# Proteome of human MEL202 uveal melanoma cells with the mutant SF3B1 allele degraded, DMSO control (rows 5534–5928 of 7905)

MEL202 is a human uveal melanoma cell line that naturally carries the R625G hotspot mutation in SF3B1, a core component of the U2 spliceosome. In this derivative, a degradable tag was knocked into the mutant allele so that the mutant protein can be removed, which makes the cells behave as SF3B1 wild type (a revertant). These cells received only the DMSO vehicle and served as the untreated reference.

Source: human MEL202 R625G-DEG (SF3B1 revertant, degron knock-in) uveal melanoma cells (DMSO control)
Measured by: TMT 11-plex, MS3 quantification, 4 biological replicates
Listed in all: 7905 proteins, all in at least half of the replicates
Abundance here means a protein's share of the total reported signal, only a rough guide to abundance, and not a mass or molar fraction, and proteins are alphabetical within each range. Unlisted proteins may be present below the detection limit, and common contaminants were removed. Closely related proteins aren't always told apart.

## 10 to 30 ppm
gene,accession
ABHD5,Q8WTS1
ACSS2,Q9NR19
ACTL8,Q9H568
ADAT1,Q9BUB4
AHCYL2,Q96HN2
AK6,Q9Y3D8
AKAP10,O43572
ALG6,Q9Y672
ALKBH3,Q96Q83
ALS2,Q96Q42
AMOT,Q4VCS5
ANKRD49,Q8WVL7
AP1AR,Q63HQ0
AP5B1,Q2VPB7
APBB1,O00213
ARHGAP11A,Q6P4F7
ARID3A,Q99856
ARMCX1,Q9P291
ASCC2,Q9H1I8
ATG4B,Q9Y4P1
ATN1,P54259
ATPAF2,Q8N5M1
B4GALT4,O60513
BACC1,Q8IXM2
BCL7C,Q8WUZ0
BCORL1,Q5H9F3
BDH2,Q9BUT1
BLOC1S2,Q6QNY1
BLTP2,Q14667
BMP1,P13497
BORCS6,Q96GS4
BRCA2,P51587
BRK1,Q8WUW1
BSDC1,Q9NW68
BTN3A3,O00478
C14orf119,Q9NWQ9
C1orf43,Q9BWL3
C1QTNF6,Q9BXI9
CADPS2,Q86UW7
CAPN7,Q9Y6W3
CBR4,Q8N4T8
CCDC85C,A6NKD9
CCDC91,Q7Z6B0
CCNE2,O96020
CCNL2,Q96S94
CCP110,O43303
CDC26,Q8NHZ8
CDC7,O00311
CDCA3,Q99618
CENPI,Q92674
CENPM,Q9NSP4
CENPP,Q6IPU0
CEP41,Q9BYV8
CERCAM,Q5T4B2
CETN3,O15182
CGREF1,Q99674
CHCHD5,Q9BSY4
CHPF,Q8IZ52
CHPF2,Q9P2E5
CIAO2A,Q9H5X1
CINP,Q9BW66
CLK1,P49759
CLK3,P49761
CMC2,Q9NRP2
CNOT11,Q9UKZ1
CNTLN,Q9NXG0
COMMD2,Q86X83
COPRS,Q9NQ92
COX7C,P15954
CRIP2,P52943
CRIPT,Q9P021
CRTC2,Q53ET0
CSNK1D,P48730
CTSH,P09668
CUTC,Q9NTM9
DBF4,Q9UBU7
DCAF5,Q96JK2
DCLK1,O15075
DCTN5,Q9BTE1
DCUN1D3,Q8IWE4
DDX60,Q8IY21
DESI2,Q9BSY9
DGAT1,O75907
DGKZ,Q13574
DHCR7,Q9UBM7
DHRS1,Q96LJ7
DNAAF2,Q9NVR5
DNAJC12,Q9UKB3
DNAJC17,Q9NVM6
DNMBP,Q6XZF7
DPH5,Q9H2P9
DPP8,Q6V1X1
DYNLT1,P63172
E2F3,O00716
E2F4,Q16254
EIF5A2,Q9GZV4
ELAVL2,Q12926
EMSY,Q7Z589
EVL,Q9UI08
FAM111B,Q6SJ93
FAM83D,Q9H4H8
FANCG,O15287
FANCL,Q9NW38
FBXO3,Q9UK99
FBXW11,Q9UKB1
FCHSD1,Q86WN1
FHAD1,B1AJZ9
FHL2,Q14192
FIGNL1,Q6PIW4
FLCN,Q8NFG4
FMNL3,Q8IVF7
FXN,Q16595
FZD1,Q9UP38
GALT,P07902
GCSH,P23434
GDE1,Q9NZC3
GDF15,Q99988
GGT1,P19440
GGT7,Q9UJ14
GHDC,Q8N2G8
GMPR2,Q9P2T1
GNG10,P50151
GOLGA7,Q7Z5G4
GON7,Q9BXV9
GPATCH2,Q9NW75
GPBP1L1,Q9HC44
GPS2,Q13227
GRIP1,Q9Y3R0
GSTT1,P30711
GTF2H5,Q6ZYL4
GTF3A,Q92664
GTPBP8,Q8N3Z3
H0YIV9,H0YIV9
H3BQF6,H3BQF6
HDAC3,O15379
HDAC9,Q9UKV0
HINT3,Q9NQE9
HOMEZ,Q8IX15
HOXD13,P35453
HSP90AA5P,Q58FG0
ICA1,Q05084
IFT22,Q9H7X7
IGFBP7,Q16270
IGSF8,Q969P0
IL6ST,P40189
IMPA2,O14732
ING5,Q8WYH8
IRAK4,Q9NWZ3
ITGB3,P05106
JAGN1,Q8N5M9
KANSL3,Q9P2N6
KAT2B,Q92831
KBTBD4,Q9NVX7
KCT2,Q8NC54
KDM2B,Q8NHM5
KIAA1191,Q96A73
KLHL11,Q9NVR0
L3MBTL3,Q96JM7
LCMT2,O60294
LIMD2,Q9BT23
LIN52,Q52LA3
LMF2,Q9BU23
LRRC8C,Q8TDW0
LRRN4CL,Q8ND94
LSM1,O15116
LTO1,Q8WV07
LUM,P51884
MAF1,Q9H063
MALT1,Q9UDY8
MANEAL,Q5VSG8
MAP3K2,Q9Y2U5
MAP3K7,O43318
MARK1,Q9P0L2
MBIP,Q9NS73
MBP,P02686
MCEE,Q96PE7
MED18,Q9BUE0
MGAT4B,Q9UQ53
MKNK1,Q9BUB5
MKRN1,Q9UHC7
MMP17,Q9ULZ9
MOCS2,O96007
MPHOSPH9,Q99550
MPI,P34949
MRPL33,O75394
MRPS21,P82921
MRPS25,P82663
MSTO1,Q9BUK6
MTERF4,Q7Z6M4
MTFMT,Q96DP5
MTMR14,Q8NCE2
MTMR3,Q13615
MUS81,Q96NY9
MYSM1,Q5VVJ2
MZT2A,Q6P582
N4BP2L2,Q92802
NAF1,Q96HR8
NANP,Q8TBE9
NCOA4,Q13772
NDUFA3,O95167
NDUFAF6,Q330K2
NEK1,Q96PY6
NEK3,P51956
NFIB,O00712
NHLRC3,Q5JS37
NKAP,Q8N5F7
NME6,O75414
NRF1,Q16656
NRM,Q8IXM6
NTAQ1,Q96HA8
NUDCD2,Q8WVJ2
OFD1,O75665
OSGIN1,Q9UJX0
OSTM1,Q86WC4
PAFAH2,Q99487
PARVB,Q9HBI1
PDCL,Q13371
PDK1,Q15118
PDLIM2,Q96JY6
PDRG1,Q9NUG6
PDZD8,Q8NEN9
PEX3,P56589
PGM2L1,Q6PCE3
PHF8,Q9UPP1
PHPT1,Q9NRX4
PIGB,Q92521
PIGN,O95427
PIP4P2,Q8N4L2
PITPNC1,Q9UKF7
PLD2,O14939
PLSCR1,O15162
PNPLA2,Q96AD5
PNPLA8,Q9NP80
POC5,Q8NA72
PODXL2,Q9NZ53
POLE2,P56282
POLG2,Q9UHN1
POMT1,Q9Y6A1
POSTN,Q15063
PRAF2,O60831
PRAME,P78395
PREB,Q9HCU5
PRKAA2,P54646
PRKAB2,O43741
PRR11,Q96HE9
PSEN1,P49768
PSMC3IP,Q9P2W1
PTER,Q96BW5
PTPRS,Q13332
PUS7L,Q9H0K6
PXMP4,Q9Y6I8
PYROXD1,Q8WU10
RAB2B,Q8WUD1
RAB8B,Q92930
RAMAC,Q9BTL3
RAPGEF2,Q9Y4G8
RASSF8,Q8NHQ8
RBBP9,O75884
RBM45,Q8IUH3
RBPMS,Q93062
RCE1,Q9Y256
REEP3,Q6NUK4
REPS1,Q96D71
RFXAP,O00287
RHOC,P08134
RIN1,Q13671
RIN3,Q8TB24
RMC1,Q96DM3
RMI1,Q9H9A7
RNF113A,O15541
RNF170,Q96K19
RPAP2,Q8IXW5
RPS27L,Q71UM5
RPUSD1,Q9UJJ7
RSRC2,Q7L4I2
SAMD1,Q6SPF0
SAMD9,Q5K651
SAP30L,Q9HAJ7
SCD5,Q86SK9
SDCCAG8,Q86SQ7
SDHAF3,Q9NRP4
SELENOF,O60613
SELENOS,Q9BQE4
SENP7,Q9BQF6
SFMBT1,Q9UHJ3
SGSH,P51688
SH3D19,Q5HYK7
SH3GLB2,Q9NR46
SIPA1L1,O43166
SIRT3,Q9NTG7
SLC12A6,Q9UHW9
SLC20A2,Q08357
SLC25A20,O43772
SLC25A30,Q5SVS4
SLC2A1,P11166
SLC35B2,Q8TB61
SLC35F6,Q8N357
SLC38A5,Q8WUX1
SLC44A1,Q8WWI5
SLC4A7,Q9Y6M7
SLC7A1,P30825
SMYD4,Q8IYR2
SNAP47,Q5SQN1
SNRNP48,Q6IEG0
SNX13,Q9Y5W8
SNX15,Q9NRS6
SNX16,P57768
SNX29,Q8TEQ0
SOD3,P08294
SOS2,Q07890
SOX5,P35711
SPDL1,Q96EA4
SPRY2,O43597
SPTLC3,Q9NUV7
STBD1,O95210
STEEP1,Q9H5V9
STK32C,Q86UX6
STRN3,Q13033
STX16,O14662
STX18,Q9P2W9
SUPT20H,Q8NEM7
SUPT3H,O75486
SURF4,O15260
SUV39H2,Q9H5I1
SYPL1,Q16563
TAF10,Q12962
TAF5,Q15542
TAF5L,O75529
TAF8,Q7Z7C8
TBC1D2B,Q9UPU7
TDRKH,Q9Y2W6
TDRP,Q86YL5
TFDP1,Q14186
TFPT,P0C1Z6
THBS4,P35443
TIMM17B,O60830
TIMM23,O14925
TLK1,Q9UKI8
TMEM175,Q9BSA9
TMEM237,Q96Q45
TMT1A,Q9H8H3
TNKS,O95271
TOP1MT,Q969P6
TPCN1,Q9ULQ1
TRAF6,Q9Y4K3
TRIM38,O00635
TRNAU1AP,Q9NX07
TSC1,Q92574
TSEN2,Q8NCE0
TTL,Q8NG68
TTLL4,Q14679
TTPAL,Q9BTX7
TULP3,O75386
TXNDC11,Q6PKC3
TXNDC17,Q9BRA2
TYW3,Q6IPR3
UBE2F,Q969M7
UBE3D,Q7Z6J8
UBN1,Q9NPG3
UBP1,Q9NZI7
UBXN8,O00124
UCKL1,Q9NWZ5
UQCC3,Q6UW78
UQCR10,Q9UDW1
USE1,Q9NZ43
USP1,O94782
USP20,Q9Y2K6
USP40,Q9NVE5
USP42,Q9H9J4
VAMP4,O75379
WDCP,Q9H6R7
WDR37,Q9Y2I8
WDR76,Q9H967
XYLT1,Q86Y38
YIPF4,Q9BSR8
ZBTB33,Q86T24
ZC3H3,Q8IXZ2
ZCCHC14,Q8WYQ9
ZDHHC5,Q9C0B5
ZER1,Q7Z7L7
ZFAND2B,Q8WV99
ZFAT,Q9P243
ZHX2,Q9Y6X8
ZKSCAN4,Q969J2
ZNF121,P58317
ZNF143,P52747
ZNF217,O75362
ZNF507,Q8TCN5
ZNF518B,Q9C0D4
ZNF554,Q86TJ5
ZNF574,Q6ZN55
ZNF655,Q8N720
ZNF703,Q9H7S9
ZNF740,Q8NDX6
ZNF765,Q7L2R6